Escherichia coli K-12 MG1655 lacking the periplasmic protease Tsp compared with wild type in late stationary phase

Tsp (also called Prc) is a periplasmic protease that cleaves substrates at their C-termini. With its adaptor NlpI it degrades the peptidoglycan endopeptidase MepS. Cells of a tsp deletion strain and of the parental MG1655 were harvested after 24 hours in LB at 37 °C and analysed as whole-cell lysates by label-free proteomics. The deletion reduces survival to cell-wall-targeting antibiotics and makes the envelope more permeable.

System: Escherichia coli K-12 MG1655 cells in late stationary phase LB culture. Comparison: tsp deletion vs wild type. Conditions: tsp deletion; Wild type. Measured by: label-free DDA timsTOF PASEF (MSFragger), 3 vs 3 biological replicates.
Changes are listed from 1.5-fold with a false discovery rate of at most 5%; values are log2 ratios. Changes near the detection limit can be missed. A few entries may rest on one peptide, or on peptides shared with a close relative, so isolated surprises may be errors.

Of 2486 proteins compared, 85 were higher and 82 lower in “tsp deletion” than in “Wild type”.

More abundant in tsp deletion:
gene	description	log2_fold_change	consistent_replicates
digH	Glycosyl hydrolase DigH	+5.5	3/3
fliK	Flagellar hook-length control protein	+4.7	3/3
fliL	Flagellar protein FliL	+4.0	3/3
mdoB	Phosphoglycerol transferase I	+3.7	3/3
yncE	Uncharacterized protein YncE	+3.7	3/3
cpxP	Periplasmic protein CpxP	+3.6	3/3
pspE	Thiosulfate sulfurtransferase PspE	+3.3	3/3
ygiB	UPF0441 protein YgiB	+3.1	3/3
gcd	Quinoprotein glucose dehydrogenase	+3.1	3/3
amiB	N-acetylmuramoyl-L-alanine amidase AmiB	+2.9	3/3
ycfJ	Uncharacterized protein YcfJ	+2.7	3/3
yfgG	Protein YfgG	+2.6	3/3
ftsQ	Cell division protein FtsQ	+2.5	3/3
mrcA	Penicillin-binding protein 1A	+2.3	3/3
yehD	Uncharacterized fimbrial-like protein YehD	+2.3	3/3
yahO	Uncharacterized protein YahO	+2.1	3/3
yeeR	Inner membrane protein YeeR	+2.1	2/2
hslJ	Heat shock protein HslJ	+2.0	3/3
ynjE	Thiosulfate sulfurtransferase YnjE	+2.0	3/3
osmB	Osmotically-inducible lipoprotein B	+1.9	3/3
ygiW	Protein YgiW	+1.9	3/3
flhB	Flagellar biosynthetic protein FlhB	+1.9	3/3
mltA	Membrane-bound lytic murein transglycosylase A	+1.7	3/3
ftsI	Peptidoglycan D,D-transpeptidase FtsI	+1.7	3/3
hiuH	5-hydroxyisourate hydrolase	+1.7	3/3
yiaY	Probable alcohol dehydrogenase	+1.7	3/3
araF	L-arabinose-binding periplasmic protein	+1.6	3/3
yieE	Uncharacterized protein YieE	+1.6	3/3
bcsG	Cellulose biosynthesis protein BcsG	+1.5	3/3
ycfL	Uncharacterized protein YcfL	+1.5	3/3
dedD	Cell division protein DedD	+1.4	3/3
dacA	D-alanyl-D-alanine carboxypeptidase DacA	+1.3	3/3
ybiS	Probable L,D-transpeptidase YbiS	+1.3	3/3
yhgE	Uncharacterized protein YhgE	+1.2	3/3
yidQ	Uncharacterized protein YidQ	+1.2	3/3
emtA	Endo-type membrane-bound lytic murein transglycosylase A	+1.1	3/3
rseA	Anti-sigma-E factor RseA	+1.1	3/3
erfK	Probable L,D-transpeptidase ErfK/SrfK	+1.1	3/3
yphF	ABC transporter periplasmic-binding protein YphF	+1.1	3/3
ybaV	Uncharacterized protein YbaV	+1.0	3/3
damX	Cell division protein DamX	+1.0	3/3
fecB	Fe(3+) dicitrate-binding periplasmic protein FecB	+1.0	3/3
eptC	Phosphoethanolamine transferase EptC	+1.0	3/3
rcnB	Nickel/cobalt homeostasis protein RcnB	+1.0	3/3
yecD	Isochorismatase family protein YecD	+1.0	3/3
mltG	Endolytic murein transglycosylase	+1.0	3/3
yiaF	Uncharacterized protein YiaF	+1.0	3/3
sbmA	Peptide antibiotic transporter SbmA	+1.0	3/3
thiQ	Thiamine import ATP-binding protein ThiQ	+0.9	3/3
slt	Soluble lytic murein transglycosylase	+0.9	3/3
bsmA	Lipoprotein BsmA	+0.9	3/3
pspA	Phage shock protein A	+0.9	3/3
rpsU	Small ribosomal subunit protein bS21	+0.9	3/3
yecF	Uncharacterized protein YecF	+0.9	3/3
yiaD	Probable lipoprotein YiaD	+0.9	3/3
fliA	RNA polymerase sigma factor FliA	+0.9	3/3
fhuE	Hydroxamate siderophore receptor FhuE	+0.9	3/3
dacC	D-alanyl-D-alanine carboxypeptidase DacC	+0.8	3/3
yoaF	Uncharacterized protein YoaF	+0.8	3/3
oppA	Periplasmic oligopeptide-binding protein OppA	+0.8	3/3
ytfB	Cell division protein YtfB	+0.8	3/3
ccp	Cytochrome c peroxidase Ccp	+0.8	3/3
ydgH	Protein YdgH	+0.8	3/3
ytfQ	Galactofuranose-binding protein YtfQ	+0.7	3/3
fepA	Ferrienterobactin receptor	+0.7	3/3
yiaU	Uncharacterized HTH-type transcriptional regulator YiaU	+0.7	3/3
ecnB	Entericidin B	+0.7	3/3
rseB	Sigma-E factor regulatory protein RseB	+0.7	3/3
yhhA	Uncharacterized protein YhhA	+0.7	3/3
ynfB	UPF0482 protein YnfB	+0.7	3/3
yecR	Uncharacterized protein YecR	+0.7	3/3
spy	Periplasmic chaperone Spy	+0.7	3/3
ftsP	Cell division protein FtsP	+0.7	3/3
alsB	D-allose-binding periplasmic protein	+0.7	3/3
yhiI	Uncharacterized protein YhiI	+0.7	3/3
ygdR	Uncharacterized lipoprotein YgdR	+0.7	3/3
ftsN	Cell division protein FtsN	+0.7	3/3
fadM	Long-chain acyl-CoA thioesterase FadM	+0.7	3/3
yjjA	Uncharacterized protein YjjA	+0.7	3/3
malM	Maltose operon periplasmic protein	+0.6	3/3
degP	Periplasmic serine endoprotease DegP	+0.6	3/3
tesA	Thioesterase 1/protease 1/lysophospholipase L1	+0.6	3/3
yfgM	Ancillary SecYEG translocon subunit	+0.6	3/3
manY	PTS system mannose-specific EIIC component	+0.6	3/3
lrhA	Probable HTH-type transcriptional regulator LrhA	+0.6	3/3

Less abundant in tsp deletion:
gene	name	log2_fold_change	consistent_replicates
tap	Methyl-accepting chemotaxis protein IV	-3.7	3/3
fliC	Flagellin	-3.4	3/3
cheZ	Protein phosphatase CheZ	-3.2	3/3
cheA	Chemotaxis protein CheA	-3.2	3/3
aer	Aerotaxis receptor	-3.0	3/3
cheW	Chemotaxis protein CheW	-2.9	3/3
trg	Methyl-accepting chemotaxis protein III	-2.9	3/3
cheY	Chemotaxis protein CheY	-2.8	3/3
tsr	Methyl-accepting chemotaxis protein I	-2.7	3/3
cheB	Protein-glutamate methylesterase/protein-glutamine glutaminase	-2.7	3/3
tar	Methyl-accepting chemotaxis protein II	-2.6	3/3
yjcZ	Uncharacterized protein YjcZ	-2.6	3/3
ompF	Outer membrane porin F	-2.4	3/3
flgL	Flagellar hook-associated protein 3	-2.3	3/3
pdeL	Cyclic di-GMP phosphodiesterase PdeL	-1.9	3/3
ycgR	Flagellar brake protein YcgR	-1.9	3/3
yiaG	Uncharacterized HTH-type transcriptional regulator YiaG	-1.9	3/3
ynjH	Uncharacterized protein YnjH	-1.8	3/3
cstA	Peptide transporter CstA	-1.7	3/3
xdhD	Probable hypoxanthine oxidase XdhD	-1.7	2/2
fimA	Type-1 fimbrial protein, A chain	-1.7	3/3
cheR	Chemotaxis protein methyltransferase	-1.6	2/2
proV	Glycine betaine/proline betaine transport system ATP-binding protein ProV	-1.5	3/3
proW	Glycine betaine/proline betaine transport system permease protein ProW	-1.5	3/3
argI	Ornithine carbamoyltransferase	-1.5	3/3
ygfK	Putative oxidoreductase YgfK	-1.4	3/3
actP	Cation/acetate symporter ActP	-1.4	3/3
allB	Allantoinase	-1.4	3/3
idi	Isopentenyl-diphosphate Delta-isomerase	-1.3	3/3
glxR	2-hydroxy-3-oxopropionate reductase	-1.3	3/3
fsr	Fosmidomycin resistance protein	-1.3	3/3
fecE	Fe(3+) dicitrate transport ATP-binding protein FecE	-1.2	3/3
nhaP2	K(+)/H(+) antiporter NhaP2	-1.2	3/3
modC	Molybdenum import ATP-binding protein ModC	-1.2	3/3
nanC	N-acetylneuraminic acid outer membrane channel protein NanC	-1.1	3/3
araG	Arabinose import ATP-binding protein AraG	-1.1	3/3
rluA	Dual-specificity RNA pseudouridine synthase RluA	-1.1	3/3
ykgG	Uncharacterized protein YkgG	-1.0	3/3
crfC	Clamp-binding protein CrfC	-1.0	3/3
hyi	Hydroxypyruvate isomerase	-1.0	3/3
proX	Glycine betaine/proline betaine-binding periplasmic protein	-1.0	3/3
glcF	Glycolate oxidase iron-sulfur subunit	-1.0	3/3
ygeY	Uncharacterized protein YgeY	-0.9	3/3
flgE	Flagellar hook protein FlgE	-0.9	3/3
ykgF	Uncharacterized electron transport protein YkgF	-0.9	3/3
paaK	Phenylacetate-coenzyme A ligase	-0.9	3/3
ygfM	Uncharacterized protein YgfM	-0.9	2/2
ssnA	Putative aminohydrolase SsnA	-0.9	3/3
paaF	2,3-dehydroadipyl-CoA hydratase	-0.9	3/3
xdhA	Putative xanthine dehydrogenase molybdenum-binding subunit XdhA	-0.9	3/3
gdhA	NADP-specific glutamate dehydrogenase	-0.9	3/3
dosC	Diguanylate cyclase DosC	-0.8	3/3
dgcZ	Diguanylate cyclase DgcZ	-0.8	3/3
dctR	HTH-type transcriptional regulator DctR	-0.8	3/3
ygeX	Diaminopropionate ammonia-lyase	-0.8	3/3
malT	HTH-type transcriptional regulator MalT	-0.8	3/3
fhuF	Ferric siderophore reductase	-0.8	3/3
gcl	Glyoxylate carboligase	-0.8	3/3
nirD	Nitrite reductase (NADH) small subunit	-0.8	3/3
yaeR	Uncharacterized protein YaeR	-0.8	3/3
flgB	Flagellar basal body rod protein FlgB	-0.7	3/3
ydhL	Uncharacterized protein YdhL	-0.7	3/3
atpB	ATP synthase subunit a	-0.7	3/3
lamB	Maltoporin	-0.7	3/3
ykgE	Uncharacterized protein YkgE	-0.7	3/3
malE	Maltose/maltodextrin-binding periplasmic protein	-0.7	3/3
mdaB	NADPH:quinone oxidoreductase MdaB	-0.7	3/3
adhP	Alcohol dehydrogenase, propanol-preferring	-0.7	3/3
sseB	Protein SseB	-0.7	3/3
acnB	Aconitate hydratase B	-0.7	3/3
rnd	Ribonuclease D	-0.7	3/3
napA	Periplasmic nitrate reductase	-0.7	3/3
sgcX	Putative aminopeptidase SgcX	-0.6	3/3
rpsO	Small ribosomal subunit protein uS15	-0.6	3/3
yciA	Acyl-CoA thioester hydrolase YciA	-0.6	3/3
fdnG	Formate dehydrogenase, nitrate-inducible, major subunit	-0.6	3/3
rluE	Ribosomal large subunit pseudouridine synthase E	-0.6	3/3
cspG/cspA	Cold shock-like protein CspG	-0.6	3/3
ompT	Protease 7	-0.6	3/3
aroF	Phospho-2-dehydro-3-deoxyheptonate aldolase, Tyr-sensitive	-0.6	3/3
yoaC	Uncharacterized protein YoaC	-0.6	3/3
ygeW	Putative carbamoyltransferase YgeW	-0.6	3/3

Envelope and peptidoglycan-remodeling proteins rise in the mutant, among them DigH, AmiB, FtsQ, FtsI, PBP1A and MltA, along with the envelope-stress reporter CpxP and PspE. Chemotaxis receptors (Tap, Trg, Tsr, Tar, Aer), the CheA–CheW–CheY–CheZ signaling proteins and flagellin fall, whereas the hook-length regulator FliK, FliL and FlhB rise. The comparison rests on a single deletion strain against its parent.